## Homo sapiens ARHGAP21 Rho GTPase-activating protein 21 (entries 1 to 189 of 378)

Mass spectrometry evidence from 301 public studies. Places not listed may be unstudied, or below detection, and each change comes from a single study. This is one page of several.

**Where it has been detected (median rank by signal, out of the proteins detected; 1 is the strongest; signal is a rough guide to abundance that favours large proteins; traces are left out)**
iPSC-derived neural cells; no. 610 of 8300 (1 study)
iPSC-derived neuronal cells; no. 660 of 7600 (1 study)
NCI-H292 cells; no. 960 of 6000 (1 study)
prefrontal cortex; no. 1200 of 8500 (1 study)
urothelial cells; no. 1300 of 7500 (1 study)
urothelial cells (Homo sapiens with BK polyomavirus); no. 1300 of 7500 (1 study)
pluripotent stem cell-derived neurons; no. 980 of 4100 (1 study)
brain organoids (Homo sapiens with Oropouche virus); no. 1200 of 5200 (1 study)
renal proximal tubular epithelial cells; no. 1400 of 7500 (1 study)
cortical organoids; no. 1200 of 5400 (2 studies, 940 to 1600)
hCMEC/D3 cells; no. 960 of 3200 (1 study)
LM3 cells; no. 1200 of 5300 (1 study)
ARPE-19 cells; no. 1600 of 8300 (1 study)
renal proximal tubular epithelial cells (Homo sapiens with BK polyomavirus); no. 1500 of 7500 (1 study)
fibroblasts (Homo sapiens with Murine respirovirus); no. 1500 of 7300 (1 study)
pancreatic cancer cells; no. 1400 of 6300 (1 study)
CA1 region of hippocampus; no. 1400 of 5300 (1 study)
motor cortex; no. 1100 of 3000 (1 study)
iPSC-derived retinal pigment epithelium; no. 1700 of 7600 (1 study)
testis; no. 890 of 2000 (1 study)
BE(2)-C cells; no. 1200 of 3500 (1 study)
LM2 cells; no. 1900 of 7400 (1 study)
luminal progenitor cells; no. 1700 of 5800 (1 study)
HFFF-TERT fibroblasts (Homo sapiens with Human betaherpesvirus 5); no. 1800 of 7000 (2 studies, 1400 to 2200)
D283 Med cells; no. 2300 of 9600 (1 study)
hippocampal graft (Homo sapiens with Mus musculus); no. 2100 of 7600 (1 study)
entorhinal cortex; no. 1700 of 4800 (1 study)
premotor cortex; no. 1500 of 3700 (1 study)
blood platelets; no. 1500 of 3700 (2 studies, 1000 to 2000)
iPSC-derived cortical neurons; no. 1900 of 5500 (2 studies, 740 to 3100)
hippocampus; no. 1700 of 4200 (3 studies, 1700 to 2300)
BT-549 cells; no. 2300 of 7200 (2 studies, 1600 to 2900)
white matter; no. 1900 of 5200 (2 studies, 1400 to 2500)
valve interstitial cells; no. 2400 of 7600 (1 study)
TIG-3 cells; no. 2300 of 6700 (1 study)
induced neurons; no. 2300 of 6700 (4 studies, 1700 to 3400)
foreskin fibroblasts; no. 2400 of 7200 (1 study)
1321N1 cells; no. 3000 of 11000 (1 study)
A549 cells (Homo sapiens with Simian adenovirus Y25 with Severe acute respiratory syndrome coronavirus 2); no. 2300 of 6400 (1 study)
MRC-5 cells; no. 2300 of 5900 (1 study)
MRC-5 cells (Homo sapiens with Simian adenovirus Y25 with Severe acute respiratory syndrome coronavirus 2); no. 2300 of 5900 (1 study)
LS180 cells; no. 3200 of 11000 (1 study)
embryonic stem cells; no. 2900 of 9300 (2 studies, 2700 to 3100)
cultured breast cell line; no. 2500 of 6900 (1 study)
BT-20 cells; no. 2800 of 8100 (1 study)
Mast97 cells; no. 3000 of 8700 (1 study)
KM12L4a cells; no. 2400 of 5600 (1 study)
perirhinal cortex; no. 2200 of 4900 (1 study)
RKO cells; no. 2700 of 7100 (2 studies, 2700 to 2800)
cerebral organoids; no. 2700 of 6800 (5 studies, 2300 to 3700)
HFFF2 cells; no. 2700 of 6700 (1 study)
temporal cortex; no. 2300 of 4800 (2 studies, 2000 to 2500)
Hs 578T cells; no. 2400 of 5500 (1 study)
A549-ACE2 cells (Homo sapiens with Severe acute respiratory syndrome coronavirus 2); no. 2700 of 6300 (1 study)
kidney tubular epithelial cells; no. 3200 of 9200 (1 study)
N/TERT-1 keratinocytes; no. 2800 of 6900 (1 study)
mesenchymal stem cells; no. 2800 of 6900 (2 studies, 1700 to 3900)
MDA-MB-231 cells; no. 2700 of 6400 (11 studies, middle half 2100 to 3600)
NCI-H1568 cells; no. 2900 of 7200 (1 study)
dental pulp stem cells; no. 2200 of 4400 (1 study)
A549-ACE2 cells; no. 2800 of 6300 (1 study)
embryoid bodies; no. 3000 of 7200 (1 study)
MAST109 cells; no. 3300 of 8700 (1 study)
Caco-2 cells; no. 2700 of 6000 (2 studies, 2600 to 2800)
neural stem cells; no. 3200 of 8400 (2 studies, 2300 to 4200)
brain; no. 2700 of 5700 (2 studies, 2200 to 3200)
HT-29 cells; no. 3200 of 8000 (2 studies, 3100 to 3300)
cerebellum; no. 2100 of 3400 (2 studies, 1800 to 2400)
SCC13 cells; no. 2400 of 4400 (1 study)
HaCaT cells (Homo sapiens with Human alphaherpesvirus 1); no. 2800 of 5800 (1 study)
hTERT RPE-1 cells; no. 3200 of 7800 (2 studies, 2800 to 3700)
fibroblasts (Homo sapiens with human cytomegalovirus); no. 3000 of 6600 (1 study)
MEG-01 cells; no. 3200 of 7400 (1 study)
heart left ventricle; no. 2700 of 5300 (2 studies, 710 to 4700)
synovial fibroblasts; no. 2900 of 6000 (1 study)
platelets; no. 2200 of 3500 (3 studies, 1300 to 2800)
HT-1080 cells; no. 3500 of 8500 (2 studies, 3300 to 3600)
DKFZ-BT40 cells; no. 2800 of 5600 (1 study)
HFFF2 cells (Homo sapiens with Human betaherpesvirus 5); no. 3100 of 6800 (1 study)
KBM-7 cells; no. 3300 of 7500 (1 study)
articular chondrocytes; no. 3300 of 7200 (1 study)
MDA-MB-468 cells; no. 4000 of 11000 (1 study)
fibroblasts; no. 3300 of 7300 (3 studies, 1500 to 5300)
double-positive cells; no. 3000 of 5800 (1 study)
neurons; no. 3000 of 5800 (1 study)
trophoblast stem cells; no. 2600 of 4400 (1 study)
MCF7 cells; no. 2900 of 5400 (5 studies, 1400 to 5300)
giant cell tumor of bone cells; no. 3300 of 7000 (1 study)
bone marrow mesenchymal stromal cells; no. 3100 of 5800 (1 study)
SK-MEL-28 cells; no. 4200 of 11000 (1 study)
fibroblasts (Homo sapiens with Human betaherpesvirus 5); no. 3500 of 6900 (1 study)
A-498 cells; no. 3600 of 7400 (1 study)
SNU-C5 cells (Homo sapiens with Escherichia coli); no. 4000 of 9100 (1 study)
medulloblastoma; no. 3700 of 7700 (2 studies, 3400 to 4000)
substantia nigra; no. 3100 of 5200 (1 study)
frontal cortex; no. 3200 of 5500 (2 studies, 2300 to 4000)
MEL202 R625G-DEG cells; no. 3800 of 7900 (1 study)
midbrain organoids; no. 2800 of 4400 (2 studies, 1400 to 4200)
osteoblasts; no. 3600 of 7100 (1 study)
A549 cells; no. 3700 of 7500 (10 studies, middle half 2600 to 4500)
telencephalic organoids; no. 3300 of 5900 (1 study)
bone marrow mesenchymal stem cells; no. 3600 of 7100 (1 study)
SNU-C5 cells; no. 3900 of 8000 (1 study)
iPSC-derived astrocytes (Homo sapiens with JC polyomavirus); no. 3800 of 7600 (1 study)
A549 cells (Homo sapiens with Influenza A virus); no. 4100 of 8800 (2 studies, 2400 to 5700)
NB1 cells; no. 4100 of 8300 (2 studies, 2200 to 5900)
1BR3-hTERT cells; no. 3800 of 7400 (1 study)
medulloblastoma tumor; no. 4100 of 8300 (1 study)
GSC456 glioblastoma stem cells; no. 3700 of 7000 (1 study)
glioma stem cells; no. 4100 of 8500 (2 studies, 3900 to 4300)
SH-SY5Y cells; no. 4400 of 9400 (4 studies, 4000 to 6700)
pancreas; no. 3600 of 6200 (1 study)
HAP1 cells; no. 3900 of 7400 (4 studies, 2200 to 5500)
peripheral blood mononuclear cells; no. 3600 of 6300 (1 study)
iPSC-derived neurons; no. 4000 of 7500 (4 studies, 2100 to 5200)
KCNR cells; no. 4300 of 8700 (1 study)
DKFZ-BT66 cells; no. 3500 of 5700 (1 study)
bronchial epithelial cells (Homo sapiens with Severe acute respiratory syndrome-related coronavirus); no. 3400 of 5400 (1 study)
K562 cells; no. 3900 of 6900 (5 studies, 1900 to 4900)
ovarian clear cell carcinoma cells; no. 3700 of 6100 (1 study)
A549-hACE2 cells (Homo sapiens with Severe acute respiratory syndrome coronavirus 2); no. 3900 of 6700 (1 study)
A549-hACE2 cells; no. 3900 of 6700 (1 study)
bronchial epithelial cells; no. 3500 of 5500 (1 study)
HepG2 cells; no. 3300 of 4900 (3 studies, 3100 to 3900)
skin fibroblasts; no. 3800 of 6500 (2 studies, 2200 to 5500)
skin tumor; no. 3800 of 6500 (1 study)
AsPC-1 cells; no. 3900 of 6700 (1 study)
glioblastoma; no. 4300 of 8300 (2 studies, 4100 to 4600)
NCI-H929 cells; no. 4400 of 8500 (1 study)
HaCaT cells; no. 4400 of 8400 (3 studies, 2800 to 5500)
EGI-1 cells; no. 3600 of 5800 (1 study)
Flp-In T-REx 293 cells; no. 4400 of 8300 (1 study)
soleus muscle; no. 3700 of 5800 (1 study)
VL-17A cells; no. 3800 of 6100 (1 study)
bronchial epithelial cells (Homo sapiens with Severe acute respiratory syndrome coronavirus 2); no. 3600 of 5400 (1 study)
neural progenitor cells; no. 4000 of 6700 (2 studies, 3500 to 4400)
Flp-In 293 cells; no. 4300 of 7700 (1 study)
ovarian tumor; no. 4200 of 7300 (1 study)
aortic smooth muscle cells; no. 3600 of 5300 (1 study)
dermal fibroblasts; no. 3800 of 5900 (3 studies, 790 to 4000)
cerebral cortex; no. 3800 of 5600 (3 studies, 1600 to 4500)
Huh7 cells; no. 4700 of 8700 (4 studies, 3800 to 6900)
HEK293T cells; no. 4400 of 7400 (13 studies, middle half 3500 to 5200)
U2OS cells; no. 4500 of 7600 (7 studies, 2600 to 6700)
induced pluripotent stem cells; no. 4500 of 7700 (6 studies, 3500 to 5400)
T47D cells; no. 4300 of 6900 (1 study)
HFFF-TERT fibroblasts (Homo sapiens with human cytomegalovirus); no. 3900 of 5800 (1 study)
iPSC-derived dopaminergic neurons; no. 4900 of 8800 (1 study)
Huh7 cells (Homo sapiens with MERS coronavirus); no. 4300 of 6900 (1 study)
GP2d cells; no. 4100 of 6200 (1 study)
HEK293 Flp-In cells; no. 4800 of 8400 (1 study)
A375 cells; no. 5000 of 9000 (1 study)
peripheral blood leukemia cells; no. 4000 of 5800 (1 study)
osteosarcoma cells; no. 4400 of 7100 (1 study)
Calu-3 cells (Homo sapiens with Severe acute respiratory syndrome coronavirus 2); no. 4500 of 7400 (1 study)
JJN-3 cells; no. 4900 of 8400 (1 study)
COR-L24 cells; no. 4900 of 8500 (1 study)
SW620 cells; no. 4500 of 7200 (1 study)
iPSC-derived cardiomyocytes; no. 5600 of 11000 (1 study)
lung; no. 5300 of 9800 (2 studies, 4600 to 6000)
HCT116 cells; no. 5000 of 8700 (5 studies, 3100 to 6000)
mesangial cells; no. 4400 of 6800 (1 study)
HEK293 cells; no. 4600 of 7300 (15 studies, middle half 3500 to 5000)
cancer-associated fibroblasts; no. 4400 of 6700 (2 studies, 4200 to 4700)
SEM cells; no. 4900 of 8100 (1 study)
cancer cell lines; no. 4700 of 7300 (1 study)
LS1034 cells; no. 4900 of 7900 (1 study)
QBI-293 cells; no. 4600 of 7000 (1 study)
colorectal cancer organoids; no. 4400 of 6400 (1 study)
BJ-5ta cells; no. 4400 of 6400 (1 study)
MM.1S cells; no. 4500 of 6500 (2 studies, 3200 to 5700)
SUM159PT cells; no. 4500 of 6400 (1 study)
K029A cells; no. 4600 of 6600 (1 study)
PSN1 cells; no. 5300 of 8900 (1 study)
iPSC-derived macrophages; no. 5400 of 9100 (1 study)
MD55A3 cells; no. 5000 of 7700 (1 study)
WM239A cells; no. 4800 of 7200 (1 study)
colon organoids; no. 4900 of 7400 (1 study)
placenta barrier model; no. 4800 of 7000 (1 study)
U-87 MG cells; no. 5300 of 7900 (2 studies, 4900 to 5700)
NCI-H660 cells; no. 6000 of 9500 (1 study)
T-REx-293 cells; no. 5800 of 8900 (1 study)
cultured cancer cells; no. 5700 of 8300 (1 study)
prostate cancer cells; no. 6100 of 9600 (1 study)
Merkel cell carcinoma xenograft tumor (Homo sapiens with Mus musculus); no. 7400 of 11000 (1 study)

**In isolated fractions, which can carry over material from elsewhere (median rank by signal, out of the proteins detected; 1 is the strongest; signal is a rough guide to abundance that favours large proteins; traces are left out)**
angular gyrus, sarkosyl-insoluble fraction; no. 460 of 7500 (1 study)
cerebral cortex, synaptoneurosomes; no. 1100 of 5400 (1 study)
Huh7 cells, nucleus; no. 1000 of 4200 (1 study)
A549 cells, early endosomes (Homo sapiens with Influenza A virus); no. 1900 of 7400 (1 study)